Mus musculus Uqcc2 (Ubiquinol-cytochrome c reductase complex assembly factor 2)

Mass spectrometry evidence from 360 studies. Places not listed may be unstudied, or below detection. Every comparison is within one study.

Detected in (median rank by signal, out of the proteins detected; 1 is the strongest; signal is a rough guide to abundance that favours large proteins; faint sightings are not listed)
- type II pneumocytes; #550 of 1600 (1 study)
- hepatoma cells; #1300 of 8600 (1 study)
- Neuro-2a cells; #1300 of 7200 (2 studies, 810 to 1700)
- diaphragm; #1300 of 6100 (1 study)
- mIMCD3 cells; #1300 of 5400 (1 study)
- 4-cell embryo; #1100 of 3600 (2 studies, 1000 to 1100)
- C2C12 myotubes; #1300 of 5300 (2 studies)
- full-grown oocytes; #1000 of 3200 (2 studies, 840 to 1200)
- oocytes and preimplantation embryos; #950 of 2600 (1 study)
- MII oocytes; #1400 of 5200 (3 studies, 1300 to 1800)
- brain endothelial cells; #1400 of 5500 (3 studies, 1400 to 5000)
- morula; #1300 of 4300 (2 studies, 1100 to 1400)
- dorsal root ganglion; #1800 of 7900 (3 studies, 1700 to 2200)
- late 2-cell embryo; #1500 of 5200 (2 studies, 1200 to 1800)
- heart; #1300 of 4000 (28 studies, middle half 1000 to 1700)
- orthotopic ovarian tumor; #620 of 930 (1 study)
- left ventricle; #1400 of 4800 (5 studies, 1100 to 2700)
- late 1-cell embryo; #1500 of 5200 (2 studies, 1300 to 1800)
- skeletal muscle fibers; #910 of 1800 (1 study)
- cardiomyocytes; #1600 of 5800 (2 studies, 1300 to 1900)
- hematopoietic progenitor cells; #1800 of 6600 (1 study)
- kidney tubules; #1800 of 6600 (1 study)
- 8-cell embryo; #1400 of 3900 (2 studies, 1200 to 1500)
- heart infarct border zone; #1200 of 2900 (1 study)
- right ventricle; #1500 of 4800 (4 studies, 1100 to 2600)
- Purkinje cells; #1100 of 2600 (1 study)
- BMA3.1A7 cells; #1700 of 5500 (1 study)
- mini-oocytes; #1800 of 6000 (1 study)
- BV-2 cells; #2000 of 7100 (2 studies, 1100 to 2800)
- MEF cells; #1700 of 5100 (1 study)
- immortalized bone marrow-derived macrophages; #1900 of 6300 (1 study)
- 1-cell embryo; #1200 of 2500 (1 study)
- glomerulus; #2100 of 7400 (2 studies, 1700 to 2500)
- colon; #2400 of 9400 (2 studies, 1800 to 2900)
- 2-cell embryo; #1100 of 1800 (2 studies, 900 to 1200)
- quadriceps muscle; #1600 of 4200 (2 studies, 670 to 2600)
- gastric epithelial cells; #1700 of 4400 (1 study)
- pancreatic cancer cells; #2100 of 7100 (1 study)
- primary hepatocytes; #1800 of 4900 (2 studies, 1400 to 2200)
- skeletal muscle; #1600 of 3700 (11 studies, middle half 1300 to 1700)
- heart left ventricle; #1800 of 4600 (4 studies, 1200 to 3400)
- oocytes; #1600 of 3600 (3 studies, 1100 to 2400)
- cardiac outflow tract; #2100 of 6200 (1 study)
- brown adipose tissue; #2000 of 5300 (7 studies, 1000 to 2900)
- hypothalamus; #2200 of 6300 (6 studies, 1000 to 3300)
- cerebellum; #2200 of 6300 (6 studies, 1400 to 2900)
- pancreatic cancer organoids; #2000 of 5100 (1 study)
- dentate gyrus; #2000 of 4700 (1 study)
- retina; #2000 of 4500 (9 studies, middle half 1400 to 2800)
- intestine; #2600 of 7600 (3 studies, 2000 to 4000)
- cultured microglia; #2500 of 7000 (1 study)
- pancreatic islets; #2700 of 8400 (3 studies, 2600 to 3300)
- hepatocytes; #2400 of 6600 (3 studies, 2200 to 4100)
- adipose tissue; #2400 of 6500 (1 study)
- small intestine epithelium; #2100 of 4900 (1 study)
- gastrocnemius muscle; #1800 of 3400 (4 studies, 1200 to 2100)
- left atrium; #2200 of 5300 (2 studies, 2200 to 2300)
- J774A.1 cells; #2400 of 5900 (1 study)
- small cell lung cancer cells; #2300 of 5700 (1 study)
- spinal cord; #1800 of 3500 (3 studies, 1600 to 2000)
- kidney medullary cells; #2100 of 4200 (1 study)
- astrocytes; #2700 of 6800 (2 studies, 1600 to 3800)
- bone marrow inflammatory monocytes; #2700 of 6700 (1 study)
- soleus muscle; #2300 of 4900 (4 studies, 1800 to 2500)
- right atrium; #2400 of 5500 (2 studies, 2300 to 2500)
- primary myoblasts; #2400 of 5000 (2 studies, 2200 to 2600)
- blastocyst; #2500 of 5200 (2 studies, 1900 to 3000)
- NSC-34 cells; #2700 of 6300 (1 study)
- osteoclasts; #2000 of 3500 (1 study)
- pluripotent stem cells; #2900 of 7000 (1 study)
- cortical neurons; #2800 of 6500 (4 studies, 2500 to 4300)
- tibialis anterior muscle; #1900 of 3000 (1 study)
- cortical cultures; #2300 of 4200 (1 study)
- frontal cortex; #2600 of 5400 (2 studies, 2300 to 3000)
- Y1 cells; #2100 of 3400 (1 study)
- intestinal epithelial cells; #3100 of 7300 (1 study)
- brain; #2800 of 6000 (26 studies, middle half 2400 to 3200)
- cortical cultures (Mus musculus with Human alphaherpesvirus 1); #2400 of 4100 (1 study)
- cancer-associated fibroblasts; #2700 of 5500 (1 study)
- RAW264.7 cells; #2700 of 5300 (3 studies, 2400 to 3100)
- embryonic stem cells; #2800 of 5600 (9 studies, middle half 2600 to 4300)
- cortex; #3000 of 6700 (1 study)
- colon epithelium (Mus musculus with Citrobacter rodentium); #3000 of 6300 (1 study)
- Hoxb8 progenitor cells; #2600 of 4800 (1 study)
- cerebral cortex; #3100 of 6900 (6 studies, 1400 to 4800)
- thalamus; #3600 of 8800 (1 study)
- preCFU-E bone marrow progenitors; #2500 of 4400 (1 study)
- round spermatids; #3000 of 6100 (2 studies, 2300 to 3600)
- kidney; #3000 of 6000 (11 studies, middle half 2700 to 3600)
- Hepa 1-6 cells; #3400 of 7800 (1 study)
- muscle; #2300 of 3500 (1 study)
- microglia; #3400 of 8000 (2 studies, 2900 to 4000)
- stomach; #3400 of 7700 (3 studies, 3000 to 3500)
- GT1-7 cells; #2500 of 4200 (1 study)
- neural retina; #3100 of 6200 (2 studies, 3000 to 3100)
- spinal cord stem cell cultures; #2700 of 4900 (1 study)
- CD4+ T cells; #3200 of 6700 (4 studies, 3100 to 3200)
- thoracic aorta; #3500 of 7900 (1 study)
- LLC cells; #2900 of 5500 (1 study)
- immortalized macrophages; #2800 of 4900 (1 study)
- retinal progenitor cells; #2700 of 4700 (1 study)
- CD8+ T cells; #3200 of 6800 (9 studies, middle half 2800 to 4100)
- iKras PDAC cells; #2800 of 5100 (1 study)
- podocytes; #2400 of 3500 (1 study)
- Hoxb8-derived macrophages; #2600 of 4300 (1 study)
- hippocampus; #3000 of 5400 (20 studies, middle half 2500 to 3200)
- sperm; #2700 of 4600 (2 studies, 2700 to 2800)
- striatum; #3300 of 6500 (5 studies, 2000 to 3800)
- glomeruli; #4000 of 9700 (1 study)
- spleen; #3700 of 8300 (5 studies, 3400 to 5700)
- preMegE bone marrow progenitors; #2700 of 4200 (1 study)
- testis; #3500 of 7200 (5 studies, 3300 to 4800)
- Th17 cells; #3300 of 6000 (1 study)
- liver; #3300 of 6100 (36 studies, middle half 2800 to 3900)
- peritoneal macrophages; #3500 of 6800 (1 study)
- N9 microglia; #3400 of 6300 (1 study)
- large intestine; #3700 of 7300 (1 study)
- small intestine; #3400 of 6000 (2 studies, 2500 to 4300)
- lung fibroblasts; #3700 of 7100 (1 study)
- colon epithelial cells; #3300 of 5800 (2 studies, 2600 to 4100)
- Paneth cells (Mus musculus with Salmonella enterica); #3000 of 4600 (1 study)
- NIH-3T3 cells; #3400 of 5800 (2 studies, 3300 to 3400)
- splenic red pulp macrophages; #3500 of 6400 (1 study)
- B16 cells; #3300 of 5600 (1 study)
- Paneth cells; #3000 of 4600 (1 study)
- kidney glomerulus; #4200 of 8800 (1 study)
- prefrontal cortex; #3200 of 5100 (3 studies, 2700 to 3900)
- Th2 cells; #3800 of 7200 (2 studies)
- blood progenitor cells; #4100 of 8300 (1 study)
- macrophages; #3400 of 5500 (2 studies, 3200 to 3600)
- spermatogonia; #3600 of 5900 (2 studies, 2700 to 4400)
- forebrain; #4100 of 7600 (1 study)
- lung; #4100 of 7400 (6 studies, 1400 to 6800)
- sciatic nerve; #4000 of 7000 (3 studies, 2800 to 4100)
- cytotoxic T cells; #3700 of 6000 (1 study)
- ML-1 cells; #4000 of 7000 (1 study)
- LM3 cells; #3600 of 5800 (1 study)
- T cells; #4000 of 6800 (2 studies, 3200 to 4700)
- anterior presomitic mesoderm; #4200 of 7500 (1 study)
- embryonic fibroblasts; #4000 of 6900 (12 studies, middle half 3100 to 4500)
- B16-F10 cells; #4200 of 7400 (1 study)
- spermatocytes; #4000 of 7000 (1 study)
- somites; #4200 of 7500 (1 study)
- embryonic cerebral cortex; #3800 of 6200 (2 studies, 3300 to 4400)
- pancreas; #4200 of 7400 (2 studies, 4200 to 4300)
- gonadal white adipocytes; #4300 of 7600 (1 study)
- skin fibroblasts; #3600 of 5400 (1 study)
- posterior presomitic mesoderm; #4300 of 7400 (1 study)
- IMG microglial cells; #4600 of 8100 (1 study)
- bone marrow-derived macrophages; #4300 of 7100 (4 studies, 3400 to 4700)
- bEnd.3 cells; #3800 of 5600 (1 study)
- mast cells; #4200 of 6600 (1 study)
- fibroblasts; #4200 of 6400 (2 studies, 2900 to 5400)
- MH22a cells; #4200 of 6300 (1 study)
- MIN6 cells; #4900 of 8300 (1 study)
- femur; #4300 of 6200 (1 study)
- visceral adipose tissue; #5100 of 8700 (1 study)
- MutuDC cells; #4500 of 6400 (1 study)
- hippocampal neurons; #5000 of 8000 (1 study)
- ovary; #5000 of 7900 (1 study)
- primary neurons; #5400 of 9200 (1 study)
- subcutaneous adipose tissue; #5300 of 8700 (1 study)
- spinal cord macrophages; #5800 of 8400 (1 study)

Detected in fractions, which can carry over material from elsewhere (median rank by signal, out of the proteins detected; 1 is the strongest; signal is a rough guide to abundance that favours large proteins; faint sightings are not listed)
- heart, mitochondria; #400 of 1700 (3 studies, 310 to 450)
- brown adipocytes, mitochondria; #610 of 3200 (1 study)
- brain microvessels, microvascular fragments; #1300 of 9100 (1 study)
- mesothelial cells, membranes; #1400 of 6000 (1 study)
- brown adipose tissue, mitochondria; #1300 of 4300 (1 study)

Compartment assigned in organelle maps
- mitochondrion; cortical neurons, E14TG2a cells

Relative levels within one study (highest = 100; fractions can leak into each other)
- left ventricle 100, right ventricle 79, left atrium 40, right atrium 30
- BV-2 cells 100, cultured microglia 29, microglia 10
- brain 100, kidney 81, liver 57
- heart 100, small intestine 65, skeletal muscle 56, kidney 50, down to gonadal adipose tissue 19
- dorsal spinal cord 100, dorsal root ganglion 75, sciatic nerve 41, paw skin 20
- fractions of 4T1 cells: motile vesicles 100, blebbisomes 85, 2800 g pellet 30, large extracellular vesicles 5

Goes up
- activated vs naive [primary B cells from mouse lymph nodes]: 1.9× (n=3)
- LPS and IL-4 (24 h) vs naive [CD19+ B cells sorted from lymph nodes of adult C57BL/6 mice]: 2× (n=3)
- TLR9 ligand added vs none, in wild-type B cells stimulated with anti-IgM and anti-CD40 [splenic CD23+ B cells from mice, purified and stimulated in vitro]: 1.4× (n=4)
- anti-CD40 (40 h) vs naive [B cells purified from lymph nodes of adult C57BL/6 mice]: 1.8× (n=3)
- anti-CD40 + IL-4 (40 h) vs naive [B cells purified from lymph nodes of adult C57BL/6 mice]: 3.2× (n=3)
- anti-IgM (40 h) vs naive [B cells purified from lymph nodes of adult C57BL/6 mice]: 3.7× (n=3)
- anti-IgM + anti-CD40 (40 h) vs naive [B cells purified from lymph nodes of adult C57BL/6 mice]: 3.4× (n=3); this study has 2 more such comparisons
- 4 weeks vs 1 week of age [brain of C57BL/6J mice]: 1.8× (n=9)
- germline Ucp1 knockout vs wild type [brown adipose tissue of adult mice]: 1.4× (n=8)
- high-fat diet vs normal chow diet [interscapular brown adipose tissue of mice]: 1.7× (n=4)
- CD3/CD28 activation for 24 h vs non-stimulated, empty vector [primary CD4+ T cells from mice transduced with an empty vector]: 1.6× (n=4)
- CD3/CD28 activation for 48 h vs non-stimulated, empty vector [primary CD4+ T cells from mice transduced with an empty vector]: 1.7× (n=4)
- CD3/CD28 stimulation for 48 h vs not stimulated, Foxk1 knockout [CD8+ T cells from wild-type mice]: 2.1× (n=4)
- wild-type C. rodentium-attached cells (6 dpi) vs uninfected [EpCAM+ colonic epithelial cells sorted from distal colon of C57BL/6 mice]: 1.5× (n=3)
- CRM12 C. rodentium-attached cells (6 dpi) vs uninfected [EpCAM+ colonic epithelial cells sorted from distal colon of C57BL/6 mice]: 1.5× (n=3)
- CYLD-deficient vs wild-type, day 3 of reprogramming [mouse embryonic fibroblasts and early iPSC colonies during reprogramming with Yamanaka factors]: 1.8× (n=3)
- CYLD-deficient vs wild-type, day 4 of reprogramming [mouse embryonic fibroblasts and early iPSC colonies during reprogramming with Yamanaka factors]: 1.7× (n=3)
- Lonp1 siRNA knockdown (48 h) vs non-targeting siRNA [immortalized mouse embryonic fibroblasts]: quantified only in LONP1 KD (n=3)
- Clpp knockout plus Lonp1 knockdown vs control [immortalized mouse embryonic fibroblasts]: quantified only in CLPP KO + LONP1 KD (n=3)
- Lonp1 siRNA knockdown vs non-targeting siRNA, both in Clpp knockout cells [immortalized mouse embryonic fibroblasts]: quantified only in CLPP KO + LONP1 KD (n=3)
- COX10 knockout vs wild type [gastrocnemius muscle of adult male mice]: 2× (n=3)
- cardiac-specific Cox10 knockout vs wild type [heart of young mice]: 1.6× (n=5)
- Barth syndrome model vs wild type, both given solvent [heart tissue of mice]: 2.3× (n=3)
- wild-type Citrobacter rodentium infection vs uninfected [intestinal epithelial cells isolated from the colon of mice]: 1.4× (n=2)
- 4 weeks vs 1 week of age [kidney of C57BL/6J mice]: 1.9× (n=10)
- liver-specific Lonp1 knockout vs wild type [liver of mice]: 3.6× (n=3)
- IgE and IL-4 vs untreated [cultured primary mouse mast cells]: 1.5× (n=4)
- IL-4 and IL-33 vs untreated [cultured primary mouse mast cells]: 1.6× (n=4)
- Ndufs4 knockout vs non-targeting control [allograft tumors of mouse melanoma cells grown in C57BL/6 mice]: 1.7× (n=4)
- postnatal day 15 vs day 10 [oocytes isolated from mouse ovaries]: 1.6× (n=6)
- zygotene vs leptotene spermatocytes [sorted male germ cells from mouse testis]: 1.9× (n=3)
- cold (5 °C) vs thermoneutral (30 °C), 3 weeks [subcutaneous white adipose tissue of male C57BL/6J mice]: 2.6× (n=5)

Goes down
- MYCi361 vs untreated, both activated [primary B cells from mouse lymph nodes]: 1.8× (n=3)
- adenine-induced chronic kidney disease vs control diet, both vehicle-treated [tibial bone marrow of adult male C57BL/6JCrl mice]: 1.8× (n=5)
- C. rodentium-attached vs non-attached cells, wild-type infection at 6 dpi [EpCAM+ colonic epithelial cells sorted from distal colon of C57BL/6 mice]: 1.4× (n=3)
- C. rodentium-attached vs non-attached cells, CRM12 infection at 6 dpi [EpCAM+ colonic epithelial cells sorted from distal colon of C57BL/6 mice]: 1.3× (n=3)
- serum/LIF steady state vs 2iL ground state [mouse E14Tg2a embryonic stem cells]: 1.9× (n=3)
- Mterf4 knockout vs control [Percoll-purified mitochondria from hearts of mice]: 1.6× (n=4)
- Rbm20-R636Q homozygous (DCM) vs wild type, both given PBS [hearts of mice]: 1.3× (n=4)
- day 4 neutrophils vs day 0 progenitors, control cells [neutrophils differentiated from mouse Hoxb8 cells for 4 days vs mouse Hoxb8 cell-derived progenitors, before differentiation]: 1.5× (n=3)
- Pam3CSK4 priming then transfected Kdo2-lipid A vs untreated [immortalized bone-marrow-derived macrophages from mice]: 2.4× (n=3)
- Pam3CSK4 priming then transfected lipid IVa vs untreated [immortalized bone-marrow-derived macrophages from mice]: 2.5× (n=3)
- hepatocyte-specific Atg7 knockout vs control [cytoplasmic fraction of livers from 3-month-old C57BL/6 mice]: 1.5×
- C26 tumour-bearing cachexia vs PBS control, both vehicle-treated [liver of adult male CD2F1 mice]: 1.7× (n=4)
- tirapazamine-resistant subline (kept in 5 µM tirapazamine) vs parental line [mouse MH22a hepatoma cells]: 1.3× (n=3)
- 4F mini-oocytes (day 21) vs in vivo fully grown oocytes [oocyte-like cells (mini-oocytes) induced in culture from mouse embryonic stem cells vs fully grown oocytes collected from ovaries of mice]: 3.3× (n=3)
- 8F mini-oocytes (day 21) vs in vivo fully grown oocytes [oocyte-like cells (mini-oocytes) induced in culture from mouse embryonic stem cells vs fully grown oocytes collected from ovaries of mice]: 2.2× (n=3)
- beta-cell Vps41 knockout vs floxed control [pancreatic islets of female mice]: 1.9× (n=3)
- round spermatids vs late diplotene spermatocytes [sorted male germ cells from mouse testis]: 2.4× (n=3)

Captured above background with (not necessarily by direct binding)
- poly-dG pull-down vs poly-dA pull-down [biotin-poly-dG (15-mer) pull-downs from brain lysate of 16-week-old C57BL/6J mice vs biotin-poly-dA (15-mer) pull-downs from brain lysate of 16-week-old C57BL/6J mice]: 15× (n=2)
- microcystin-LR beads vs empty beads, double knockout cells [microcystin-LR bead pull-downs from mouse embryonic fibroblasts]: 3.4× (n=3)
- hydroxylamine-treated vs no-hydroxylamine control, untreated cells [acyl-biotin exchange pull-downs from immortalized mouse bone marrow-derived macrophages]: quantified only in untreated HA+ (n=3)
- hydroxylamine-treated vs no-hydroxylamine control, LPS-stimulated cells [acyl-biotin exchange pull-downs from immortalized mouse bone marrow-derived macrophages]: quantified only in LPS HA+ (n=3)

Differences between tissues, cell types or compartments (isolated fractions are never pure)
- MoVes vs small EVs [extracellular vesicles from mouse 4T1 breast cancer cells]: quantified only in MoVes (n=3)
- MoVes vs large EVs [extracellular vesicles from mouse 4T1 breast cancer cells]: 18× higher (n=3)
- cerebellum vs frontal cortex [Mus musculus]: 1.6× higher (n=8)
- kidney vs liver, ZT4 [Mus musculus nuclear extract]: 2.4× higher (n=3)
- kidney vs liver, ZT7 [Mus musculus nuclear extract]: 1.6× higher (n=3)
- left atrium vs left ventricle [heart tissue of mice]: 2.2× lower (n=3)
- liver vs brain [Mus musculus]: 1.8× lower (n=2)
- podocytes vs endothelial cells [Mus musculus]: 5× higher (n=5)
- right atrium vs right ventricle [heart tissue of mice]: 2.6× lower (n=3)